**Dst – Dystonin in Rattus norvegicus**

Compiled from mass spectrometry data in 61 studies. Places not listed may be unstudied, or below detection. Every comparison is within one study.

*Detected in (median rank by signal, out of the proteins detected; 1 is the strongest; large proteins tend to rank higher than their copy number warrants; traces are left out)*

- neurointermediate lobe of pituitary	rank 59 of 7400 (2 studies, 33 to 85)
- medial amygdala	rank 270 of 4500 (1 study)
- nucleus accumbens	rank 330 of 5900 (2 studies, 300 to 360)
- oligodendrocyte precursor cells	rank 340 of 3400 (1 study)
- spinal cord	rank 490 of 6700 (2 studies, 260 to 720)
- medial prefrontal cortex	rank 430 of 4500 (1 study)
- INS-1 cells	rank 490 of 5000 (1 study)
- hippocampus	rank 560 of 4200 (8 studies, middle half 350 to 1100)
- left ventricle	rank 690 of 5400 (1 study)
- left atrium	rank 720 of 5600 (1 study)
- plantaris muscle	rank 330 of 1100 (1 study)
- INS-1E cells	rank 790 of 6300 (2 studies, 450 to 1100)
- right atrium	rank 760 of 5700 (1 study)
- right ventricle	rank 730 of 5300 (1 study)
- astrocytes	rank 660 of 3700 (1 study)
- cardiomyocytes	rank 780 of 4200 (2 studies, 88 to 1500)
- cerebral cortex	rank 780 of 3900 (1 study)
- Sertoli cells	rank 900 of 4400 (1 study)
- heart	rank 1100 of 4600 (5 studies, 170 to 2800)
- heart primordium	rank 1400 of 7200 (1 study)
- cortical neurons	rank 1100 of 4700 (1 study)
- frontal cortex	rank 1300 of 5800 (2 studies, 130 to 2400)
- trigeminal ganglion	rank 1200 of 4800 (1 study)
- RCS cells	rank 1100 of 3400 (1 study)
- NR8383 cells	rank 1500 of 6000 (1 study)
- heart left ventricle	rank 1200 of 3300 (4 studies, 320 to 2300)
- ovary	rank 1000 of 2400 (1 study)
- ependymal cells	rank 730 of 1100 (1 study)
- primary hepatocytes	rank 1000 of 2200 (1 study)
- spermatids	rank 1500 of 4200 (1 study)
- R28 cells	rank 1500 of 4200 (1 study)
- neocortex	rank 1300 of 3300 (1 study)
- submandibular gland	rank 1700 of 4700 (1 study)
- cerebellum molecular layer	rank 1800 of 5100 (1 study)
- spermatocytes	rank 1700 of 4300 (1 study)
- cerebellar white matter	rank 1800 of 4900 (1 study)
- cardiac fibroblasts	rank 1400 of 2800 (1 study)
- atrial cardiomyocytes	rank 1800 of 4400 (1 study)
- brain	rank 1700 of 3900 (3 studies, 1500 to 2100)
- PC12 cells	rank 1700 of 3600 (1 study)
- cultured neuronal cells	rank 2300 of 6300 (1 study)
- bone marrow mesenchymal stromal cells	rank 2600 of 7300 (1 study)
- liver	rank 2100 of 4400 (4 studies, 860 to 2900)
- primitive heart tube	rank 2900 of 7100 (1 study)
- kidney	rank 3100 of 7600 (2 studies)

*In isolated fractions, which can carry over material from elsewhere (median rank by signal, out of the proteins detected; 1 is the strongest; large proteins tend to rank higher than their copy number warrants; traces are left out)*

- frontal cortex, synaptosomes	rank 110 of 6700 (1 study)
- L6 myoblasts, membranes	rank 250 of 6200 (1 study)
- INS-1E cells, nucleus	rank 430 of 9300 (1 study)
- hippocampus, synaptoneurosomes	rank 610 of 3800 (1 study)
- INS-1E cells, cytoplasm	rank 880 of 6800 (1 study)
- striatum, membranes	rank 610 of 2400 (1 study)
- INS-1E cells, membranes	rank 1400 of 9300 (1 study)

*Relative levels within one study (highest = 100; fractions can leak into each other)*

- fractions of INS-1E cells: nucleus 100, cytoplasm 33, whole 19, membranes 14

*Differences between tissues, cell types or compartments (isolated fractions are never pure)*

- membrane fraction vs total lysate — Rattus norvegicus INS-1E cells — 1.6x lower (n=3)
- nucleus vs total lysate — Rattus norvegicus INS-1E cells — 4.8x higher (n=3)

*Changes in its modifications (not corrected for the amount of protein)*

- S1985 phosphorylation (D3ZC56): hyperosmotic stress vs untreated — differentiated rat L6 myotubes — 2.3x lower (n=3)
- S2218 phosphorylation (D3ZC56): thapsigargin vs untreated — differentiated rat L6 myotubes — 60x higher (n=4)
- S2221 phosphorylation (D3ZC56): thapsigargin vs untreated — differentiated rat L6 myotubes — 8.4x higher (n=4)
- S2221 phosphorylation (D3ZC56): hyperosmotic stress vs untreated — differentiated rat L6 myotubes — 3.3x higher (n=3)
- S2516 phosphorylation (D3ZC56): DNP vs untreated — differentiated rat L6 myotubes — 3.2x higher (n=4)
- S2516 phosphorylation (D3ZC56): aripiprazole vs untreated — differentiated rat L6 myotubes — 4.2x higher (n=4)
- S2516 phosphorylation (D3ZC56): hyperosmotic stress vs untreated — differentiated rat L6 myotubes — 2.7x higher (n=3)